## Gallus gallus XP_015145579.2 – tubulin alpha-4A chain

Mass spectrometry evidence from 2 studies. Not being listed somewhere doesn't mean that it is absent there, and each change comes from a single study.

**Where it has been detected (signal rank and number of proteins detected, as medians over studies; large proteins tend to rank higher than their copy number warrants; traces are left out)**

DF-1 cells  #180 of 2800 (1 study)
DF-1 cells (Gallus gallus with Infectious bursal disease virus)  #190 of 2900 (1 study)
upper beak epithelium  #340 of 1500 (1 study)
egg tooth  #400 of 1400 (1 study)